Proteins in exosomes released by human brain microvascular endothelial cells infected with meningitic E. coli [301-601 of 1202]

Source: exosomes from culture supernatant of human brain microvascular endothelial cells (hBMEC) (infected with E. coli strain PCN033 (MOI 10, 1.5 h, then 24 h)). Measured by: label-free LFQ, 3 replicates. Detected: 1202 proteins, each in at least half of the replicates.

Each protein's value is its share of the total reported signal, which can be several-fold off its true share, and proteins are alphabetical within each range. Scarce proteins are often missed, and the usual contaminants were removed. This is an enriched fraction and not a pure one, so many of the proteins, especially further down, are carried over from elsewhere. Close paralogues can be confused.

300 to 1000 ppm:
gene_name,protein,usual_location
ACTR2,Actin-related protein 2,cytoplasm and cytoskeleton
ACTR3,Actin-related protein 3,cytoplasm and cytoskeleton
AP2B1,AP-2 complex subunit beta,cell membrane and membrane
ARPC4,Actin-related protein 2/3 complex subunit 4,cytoplasm and cytoskeleton
ATP1B1,Sodium/potassium-transporting ATPase subunit beta-1,cell membrane and apical cell membrane
ATP2B4,Plasma membrane calcium-transporting ATPase 4,cell membrane and cell projection
CAND1,Cullin-associated NEDD8-dissociated protein 1,cytoplasm and nucleus
CAVIN1,Caveolae-associated protein 1,membrane and caveola
CDCP1,CUB domain-containing protein 1,cell membrane and secreted
CHMP4B,Charged multivesicular body protein 4b,cytoplasm and cytosol
CHMP5,Charged multivesicular body protein 5,cytoplasm and cytosol
COL12A1,Collagen alpha-1(XII) chain,secreted and extracellular space
CPNE3,Copine-3,nucleus and cytoplasm
CSNK2A1/CSNK2A3,Casein kinase II subunit alpha,nucleus
CTNND1,Catenin delta-1,cell junction and adherens junction
CYFIP1,Cytoplasmic FMR1-interacting protein 1,cytoplasm and perinuclear region
DDX17,Probable ATP-dependent RNA helicase DDX17,nucleus and nucleolus
DSG2,Desmoglein-2,cell membrane and cell junction
EIF3C/EIF3CL,Eukaryotic translation initiation factor 3 subunit C,cytoplasm
FTH1,Ferritin heavy chain,cytoplasm and lysosome
GART,Trifunctional purine biosynthetic protein adenosine-3,
GMDS,"GDP-mannose 4,6 dehydratase",
GNA11,Guanine nucleotide-binding protein subunit alpha-11,cell membrane and cytoplasm
GNG5,Guanine nucleotide-binding protein G(I)/G(S)/G(O) subunit gamma-5,cell membrane
GPI,Glucose-6-phosphate isomerase,cytoplasm and secreted
H1-4,Histone H1.4,nucleus and chromosome
H1-5,Histone H1.5,nucleus and chromosome
H2BC21/H2BC3/H2BC17/…,Histone H2B type 2-E,nucleus and chromosome
HAPLN1,Hyaluronan and proteoglycan link protein 1,secreted and extracellular space
HNRNPH1/HNRNPH2,Heterogeneous nuclear ribonucleoprotein H,nucleus and nucleoplasm
HNRNPK,Heterogeneous nuclear ribonucleoprotein K,cytoplasm and nucleus
HSPA4,Heat shock 70 kDa protein 4,cytoplasm
HSPA5,Endoplasmic reticulum chaperone BiP,endoplasmic reticulum and melanosome
IGSF8,Immunoglobulin superfamily member 8,cell membrane
IMPDH2,Inosine-5'-monophosphate dehydrogenase 2,cytoplasm and nucleus
JUP,Junction plakoglobin,cell junction and adherens junction
KARS1,Lysine--tRNA ligase,cytoplasm and cytosol
LSR,Lipolysis-stimulated lipoprotein receptor,cell membrane and cell junction
MDK,Midkine,secreted
MIF,Macrophage migration inhibitory factor,secreted and cytoplasm
MPZL1,Myelin protein zero-like protein 1,membrane
NAP1L1,Nucleosome assembly protein 1-like 1,
NIBAN2,Protein Niban 2,cytoplasm and cytosol
NONO,Non-POU domain-containing octamer-binding protein,nucleus and nucleolus
PADI2,Protein-arginine deiminase type-2,cytoplasm
PARP1,Poly [ADP-ribose] polymerase 1,chromosome and nucleus
PLP2,Proteolipid protein 2,membrane
PLXNB2,Plexin-B2,cell membrane
PRSS23,Serine protease 23,secreted
PSMB6,Proteasome subunit beta type-6,cytoplasm and nucleus
PSMB7,Proteasome subunit beta type-7,cytoplasm and nucleus
PSMC1,26S proteasome regulatory subunit 4,cytoplasm and nucleus
PSMC4,26S proteasome regulatory subunit 6B,cytoplasm and nucleus
PSMD8,26S proteasome non-ATPase regulatory subunit 8,
PTGES3,Prostaglandin E synthase 3,cytoplasm
PTX3,Pentraxin-related protein PTX3,secreted
RAB10,Ras-related protein Rab-10,cytoplasmic vesicle membrane and Golgi
RAB35,Ras-related protein Rab-35,cell membrane and membrane
RAB6A,Ras-related protein Rab-6A,Golgi and cytoplasmic vesicle
RACGAP1,Rac GTPase-activating protein 1,nucleus and cytoplasm
RALB,Ras-related protein Ral-B,cell membrane and midbody
RBBP4,Histone-binding protein RBBP4,nucleus and chromosome
RECQL,ATP-dependent DNA helicase Q1,nucleus
RPL10,Ribosomal protein L10,
RPL13A,Large ribosomal subunit protein uL13,cytoplasm
RPL17,Large ribosomal subunit protein uL22,cytoplasm
RPL23,Large ribosomal subunit protein uL14,cytoplasm
RPL24,Large ribosomal subunit protein eL24,cytoplasm
RPL26/RPL26L1,Large ribosomal subunit protein uL24,cytoplasm
RPL28,Large ribosomal subunit protein eL28,cytoplasm
RPL29,Large ribosomal subunit protein eL29,cytoplasm
RPL32,Large ribosomal subunit protein eL32,cytoplasm
RPL34,Large ribosomal subunit protein eL34,cytoplasm and cytosol
RPL36,Large ribosomal subunit protein eL36,cytoplasm and cytosol
RPL8,Large ribosomal subunit protein uL2,cytoplasm
RPS10/RPS10P5,Small ribosomal subunit protein eS10,cytoplasm and nucleus
RPS20,Small ribosomal subunit protein uS10,cytoplasm
RPS23,Small ribosomal subunit protein uS12,cytoplasm and cytosol
RPS24,Small ribosomal subunit protein eS24,cytoplasm and nucleus
RPS26/RPS26P11,Small ribosomal subunit protein eS26,cytoplasm and cytosol
RRAS,Ras-related protein R-Ras,cell membrane
RRAS2,Ras-related protein R-Ras2,cell membrane and Golgi
RTCB,RNA-splicing ligase RtcB homolog,nucleus and cytoplasm
S100A16,Protein S100-A16,nucleus and nucleolus
SARS1,"Serine--tRNA ligase, cytoplasmic",cytoplasm and nucleus
SET/SETSIP,Protein SET,cytoplasm and cytosol
SF3B1,Splicing factor 3B subunit 1,nucleus
SF3B3,Splicing factor 3B subunit 3,nucleus
SFN,14-3-3 protein sigma,cytoplasm and nucleus
SNRNP200,U5 small nuclear ribonucleoprotein 200 kDa helicase,nucleus
SRPX,Sushi repeat-containing protein SRPX,cell surface
STIP1,Stress-induced-phosphoprotein 1,cytoplasm and nucleus
STRAP,Serine-threonine kinase receptor-associated protein,cytoplasm and nucleus
SUPT16H,FACT complex subunit SPT16,nucleus and chromosome
SYNCRIP,Heterogeneous nuclear ribonucleoprotein Q,cytoplasm and microsome
TARS1,"Threonine--tRNA ligase 1, cytoplasmic",cytoplasm
TFPI,Tissue factor pathway inhibitor,secreted and microsome membrane
TOP1,DNA topoisomerase 1,nucleus and nucleolus
TSPAN6,Tetraspanin-6,membrane
TUBB8,Tubulin beta-8 chain,cytoplasm and cytoskeleton
TXN,Thioredoxin,nucleus and cytoplasm
VARS1,Valine--tRNA ligase,
VPS28,Vacuolar protein sorting-associated protein 28 homolog,cell membrane and late endosome membrane
VPS4A,Vacuolar protein sorting-associated protein 4A,late endosome membrane and midbody
XPO1,Exportin-1,cytoplasm and nucleus

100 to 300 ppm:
symbol,protein_name,usual_location
ABCE1,ATP-binding cassette sub-family E member 1,cytoplasm and mitochondrion
ACSL4,Long-chain-fatty-acid--CoA ligase 4,mitochondrion and peroxisome
ADSL,Adenylosuccinate lyase,
AHCYL1,S-adenosylhomocysteine hydrolase-like protein 1,endoplasmic reticulum and cytoplasm
AIMP2,Aminoacyl tRNA synthase complex-interacting multifunctional protein 2,cytoplasm and cytosol
ANO6,Anoctamin-6,cell membrane
APLP2,Amyloid beta precursor like protein 2,cell membrane and nucleus
APP,Amyloid-beta precursor protein,cell membrane and membrane
ARF4,ADP-ribosylation factor 4,Golgi and membrane
ARHGDIA,Rho GDP-dissociation inhibitor 1,cytoplasm
ARPC1B,Actin-related protein 2/3 complex subunit 1B,cytoplasm and cytoskeleton
ARPC2,Actin-related protein 2/3 complex subunit 2,cytoplasm and cytoskeleton
ARPC3,Actin-related protein 2/3 complex subunit 3,cytoplasm and cytoskeleton
ARRDC1,Arrestin domain-containing protein 1,cell membrane
ATP5F1B,"ATP synthase F(1) complex subunit beta, mitochondrial",mitochondrion
BAG2,BAG family molecular chaperone regulator 2,
BCAP31,B-cell receptor-associated protein 31,endoplasmic reticulum
BROX,BRO1 domain-containing protein BROX,nucleus
BUB3,Mitotic checkpoint protein BUB3,nucleus and chromosome
C3,Complement C3,secreted and cell surface
CAD,Multifunctional protein CAD,cytoplasm and nucleus
CAPN1,Calpain-1 catalytic subunit,cytoplasm and cell membrane
CAPN2,Calpain-2 catalytic subunit,cytoplasm and cell membrane
CAPZB,F-actin-capping protein subunit beta,cytoplasm and cytoskeleton
CCAR2,Cell cycle and apoptosis regulator protein 2,nucleus and cytoplasm
CD55,Complement decay-accelerating factor,cell membrane and secreted
CDC37,Hsp90 co-chaperone Cdc37,cytoplasm
CDK1,Cyclin-dependent kinase 1,nucleus and cytoplasm
CLIC4,Chloride intracellular channel protein 4,cytoplasm and cytoskeleton
CLTB,Clathrin light chain B,cytoplasmic vesicle membrane and membrane
COL4A2,Collagen alpha-2(IV) chain,secreted and extracellular space
COPB1,Coatomer subunit beta,cytoplasm and Golgi
COPB2,Coatomer subunit beta',cytoplasm and cytosol
COPG1,Coatomer subunit gamma-1,cytoplasm and Golgi
COTL1,Coactosin-like protein,cytoplasm and cytoskeleton
CPNE1,Copine-1,nucleus and cytoplasm
CS,"Citrate synthase, mitochondrial",mitochondrion
CTPS1,CTP synthase 1,cytoplasm and cytosol
DCTN1,Dynactin subunit 1,cytoplasm and cytoskeleton
DCTN2,Dynactin subunit 2,cytoplasm and cytoskeleton
DDX21,Nucleolar RNA helicase 2,nucleus and nucleolus
DDX39B,Spliceosome RNA helicase DDX39B,nucleus and cytoplasm
DDX5,Probable ATP-dependent RNA helicase DDX5,nucleus and nucleolus
DHX15,ATP-dependent RNA helicase DHX15,nucleus and nucleolus
DNAJB6,DnaJ homolog subfamily B member 6,cytoplasm and perinuclear region
DPYSL2,Dihydropyrimidinase-related protein 2,cytoplasm and cytosol
DSTN,Destrin,
DYNC1LI1,Cytoplasmic dynein 1 light intermediate chain 1,cytoplasm and chromosome
EEF1A2,Elongation factor 1-alpha 2,endoplasmic reticulum
EEF1D,Elongation factor 1-delta,nucleus
EFTUD2,116 kDa U5 small nuclear ribonucleoprotein component,nucleus
EHD2,EH domain-containing protein 2,cell membrane and membrane
EHD4,EH domain-containing protein 4,early endosome membrane and recycling endosome membrane
EIF2S3/EIF2S3B,Eukaryotic translation initiation factor 2 subunit 3,cytoplasm and cytosol
EIF3A,Eukaryotic translation initiation factor 3 subunit A,cytoplasm
EIF3B,Eukaryotic translation initiation factor 3 subunit B,cytoplasm and stress granule
EIF3L,Eukaryotic translation initiation factor 3 subunit L,cytoplasm
EIF4A3,Eukaryotic initiation factor 4A-III,nucleus and cytoplasm
EML4,Echinoderm microtubule-associated protein-like 4,cytoplasm and cytoskeleton
EPB41L2,Band 4.1-like protein 2,cytoplasm and cytoskeleton
FLOT1,Flotillin-1,cell membrane and endosome
FLOT2,Flotillin-2,cell membrane and membrane
G6PD,Glucose-6-phosphate 1-dehydrogenase,cytoplasm and cytosol
GJC1,Gap junction gamma-1 protein,cell membrane and cell junction
GNA13,Guanine nucleotide-binding protein subunit alpha-13,cell membrane and melanosome
GNAI1,Guanine nucleotide-binding protein G(i) subunit alpha-1,nucleus and cytoplasm
GNG10,Guanine nucleotide-binding protein G(I)/G(S)/G(O) subunit gamma-10,cell membrane
GPC1,Glypican-1,cell membrane and endosome
GSN,Gelsolin,cytoplasm and cytoskeleton
HNRNPL,Heterogeneous nuclear ribonucleoprotein L,nucleus and nucleoplasm
HNRNPM,Heterogeneous nuclear ribonucleoprotein M,nucleus and nucleolus
HNRNPR,Heterogeneous nuclear ribonucleoprotein R,nucleus and microsome
HSP90B1,Endoplasmin,endoplasmic reticulum and sarcoplasmic reticulum lumen
HUWE1,E3 ubiquitin-protein ligase HUWE1,cytoplasm and nucleus
HYOU1,Hypoxia up-regulated protein 1,endoplasmic reticulum
ILF2,Interleukin enhancer-binding factor 2,nucleus and nucleolus
ILF3,Interleukin enhancer-binding factor 3,nucleus and nucleolus
IPO5,Importin-5,cytoplasm and nucleus
ITGA6,Integrin alpha-6,cell membrane
ITM2B,Integral membrane protein 2B,Golgi and cell membrane
KNS2,Kinesin light chain 1,
LAMP1,Lysosome-associated membrane glycoprotein 1,lysosome and endosome membrane
LAMP2,Lysosome-associated membrane glycoprotein 2,lysosome and endosome membrane
LARS1,"Leucine--tRNA ligase, cytoplasmic",cytoplasm
LMAN1,Protein ERGIC-53,endoplasmic reticulum and Golgi
LOXL2,Lysyl oxidase homolog 2,secreted and extracellular space
LTBP4,Latent-transforming growth factor beta-binding protein 4,secreted and extracellular space
M6PR,Cation-dependent mannose-6-phosphate receptor,lysosome
MARCKSL1,MARCKS-related protein,cytoplasm and cytoskeleton
MARS1,"Methionine--tRNA ligase, cytoplasmic",cytoplasm and cytosol
MATR3,Matrin-3,nucleus
MCM2,DNA replication licensing factor MCM2,nucleus and chromosome
MCM3,DNA replication licensing factor MCM3,nucleus and chromosome
MCM5,DNA replication licensing factor MCM5,nucleus and chromosome
MDC1,Mediator of DNA damage checkpoint protein 1,
MITD1,MIT domain-containing protein 1,late endosome membrane and midbody
MVB12A,Multivesicular body subunit 12A,cytoplasm and nucleus
MYADM,Myeloid-associated differentiation marker,membrane
MYL12A/MYL12B/MYL9,Myosin regulatory light chain 12A,
NAP1L4,Nucleosome assembly protein 1-like 4,nucleus and cytoplasm
NARS1,"Asparagine--tRNA ligase, cytoplasmic",cytoplasm
NCSTN,Nicastrin,membrane and cytoplasmic vesicle membrane
NHERF1,Na(+)/H(+) exchange regulatory cofactor NHE-RF1,cytoplasm and apical cell membrane
NUMA1,Nuclear mitotic apparatus protein 1,nucleus and nucleoplasm
PABPC1,Polyadenylate-binding protein 1,cytoplasm and stress granule
PACSIN3,Protein kinase C and casein kinase substrate in neurons protein 3,cytoplasm and cell membrane
PCBP1,Poly(rC)-binding protein 1,nucleus and cytoplasm
PCBP2,Poly(rC)-binding protein 2,nucleus and cytoplasm
PCNA,Proliferating cell nuclear antigen,nucleus
PFKM,"ATP-dependent 6-phosphofructokinase, muscle type",cytoplasm
PGD,"6-phosphogluconate dehydrogenase, decarboxylating",cytoplasm
PLAU,Urokinase-type plasminogen activator,secreted
PLSCR1,Phospholipid scramblase 1,cell membrane and nucleus
PPIB,Peptidyl-prolyl cis-trans isomerase B,virion and endoplasmic reticulum
PPP2CA,Serine/threonine-protein phosphatase 2A catalytic subunit alpha isoform,cytoplasm and nucleus
PPP2R1A,Serine/threonine-protein phosphatase 2A 65 kDa regulatory subunit A alpha isoform,cytoplasm and nucleus
PRDX4,Peroxiredoxin-4,cytoplasm and endoplasmic reticulum
PRDX5,"Peroxiredoxin-5, mitochondrial",mitochondrion and cytoplasm
PRDX6,Peroxiredoxin-6,cytoplasm and lysosome
PRMT5,Protein arginine N-methyltransferase 5,cytoplasm and nucleus
PRPF19,Pre-mRNA-processing factor 19,nucleus and nucleoplasm
PRPF8,Pre-mRNA-processing-splicing factor 8,nucleus
PSMA2,Proteasome subunit alpha type-2,cytoplasm and nucleus
PSMB3,Proteasome subunit beta type-3,cytoplasm and nucleus
PSMD12,26S proteasome non-ATPase regulatory subunit 12,
PSMD14,26S proteasome non-ATPase regulatory subunit 14,
PSMD7,26S proteasome non-ATPase regulatory subunit 7,
PTPRF,Receptor-type tyrosine-protein phosphatase F,membrane
PTTG1IP,Pituitary tumor-transforming gene 1 protein-interacting protein,membrane and cytoplasm
PYGL,"Glycogen phosphorylase, liver form",cytoplasm and cytosol
QSOX1,Sulfhydryl oxidase 1,Golgi and secreted
RAB11B/RAB11A,Ras-related protein Rab-11B,recycling endosome membrane and cytoplasmic vesicle
RAB13,Ras-related protein Rab-13,cell membrane and cytoplasmic vesicle membrane
RAB14,Ras-related protein Rab-14,recycling endosome and early endosome membrane
RAB1B/RAB1C,Ras-related protein Rab-1B,cytoplasm and membrane
RAB22A,Ras-related protein Rab-22A,endosome membrane and cell membrane
RAB34,Ras-related protein Rab-34,cytoplasm and Golgi
RAB7A,Ras-related protein Rab-7a,cytoplasmic vesicle and phagosome membrane
RANBP1,Ran-specific GTPase-activating protein,
RAP1A,Ras-related protein Rap-1A,cell membrane and cytoplasm
RAP2C,Ras-related protein Rap-2c,cytoplasm and recycling endosome membrane
RARS1,"Arginine--tRNA ligase, cytoplasmic",cytoplasm and cytosol
RP2,Protein XRP2,cell membrane and cell projection
RPL19,Large ribosomal subunit protein eL19,cytoplasm
RPL23A,Large ribosomal subunit protein uL23,cytoplasm and nucleus
RPL27A,Large ribosomal subunit protein uL15,cytoplasm
RPL35A,Large ribosomal subunit protein eL33,cytoplasm
RPL37A,Large ribosomal subunit protein eL43,cytoplasm
RPS12,Small ribosomal subunit protein eS12,cytoplasm and nucleus
RPS14,Small ribosomal subunit protein uS11,cytoplasm and nucleus
RPS15,Small ribosomal subunit protein uS19,cytoplasm
RPS19,Small ribosomal subunit protein eS19,cytoplasm and nucleus
RPS27,Small ribosomal subunit protein eS27,cytoplasm and nucleus
RPS7,Small ribosomal subunit protein eS7,cytoplasm and cytoskeleton
RSU1,Ras suppressor protein 1,
RTN1,Reticulon-1,endoplasmic reticulum and Golgi
S100A13,Protein S100-A13,cytoplasm and secreted
SDC2,Syndecan-2,membrane
SEMA3A,Semaphorin-3A,secreted
SEMA3C,Semaphorin-3C,secreted
SEPTIN11,Septin-11,cytoplasm and cytoskeleton
SEPTIN2,Septin-2,cytoplasm and cytoskeleton
SEPTIN7,Septin-7,cytoplasm and chromosome
SEPTIN9,Septin-9,cytoplasm and cytoskeleton
SERINC1,Serine incorporator 1,endoplasmic reticulum
SERPINE1,Plasminogen activator inhibitor 1,secreted
SHMT1,"Serine hydroxymethyltransferase, cytosolic",cytoplasm
SLC29A1,Equilibrative nucleoside transporter 1,basolateral cell membrane and apical cell membrane
SLC44A1,Choline transporter-like protein 1,cell membrane and mitochondrion
SLC4A7,Sodium bicarbonate cotransporter 3,basolateral cell membrane and apical cell membrane
SLC6A6,Sodium- and chloride-dependent taurine transporter,cell membrane
SMAD3,Mothers against decapentaplegic homolog 3,cytoplasm and nucleus
SMC2,Structural maintenance of chromosomes protein 2,nucleus and cytoplasm
SND1,Staphylococcal nuclease domain-containing protein 1,cytoplasm and nucleus
SNRNP70,U1 small nuclear ribonucleoprotein 70 kDa,nucleus and nucleoplasm
SNRPD1,Small nuclear ribonucleoprotein Sm D1,cytoplasm and cytosol
SNRPD3,Small nuclear ribonucleoprotein Sm D3,cytoplasm and cytosol
SNX9,Sorting nexin-9,cytoplasmic vesicle membrane and cell membrane
SPR,Sepiapterin reductase,cytoplasm
SRI,Sorcin,cytoplasm and sarcoplasmic reticulum membrane
SRSF2,Serine/arginine-rich splicing factor 2,nucleus and nucleoplasm
SRSF4,Serine/arginine-rich splicing factor 4,nucleus
SSRP1,FACT complex subunit SSRP1,nucleus and nucleolus
ST13/ST13P5,Hsc70-interacting protein,cytoplasm
SURF4,Surfeit locus protein 4,endoplasmic reticulum and Golgi
TFRC,Transferrin receptor protein 1,cell membrane and melanosome
TGFB1,Transforming growth factor beta-1 proprotein,secreted and extracellular space
THSD4,Thrombospondin type-1 domain-containing protein 4,secreted and extracellular space
TSPAN9,Tetraspanin-9,membrane
TTN,Titin,cytoplasm and nucleus
TTYH3,Protein tweety homolog 3,cell membrane
UBASH3B,Ubiquitin-associated and SH3 domain-containing protein B,cytoplasm and nucleus
UGP2,UTP--glucose-1-phosphate uridylyltransferase,cytoplasm
VPS37B,Vacuolar protein sorting-associated protein 37B,late endosome membrane
YWHAH,14-3-3 protein eta,
YWHAQ,14-3-3 protein theta,cytoplasm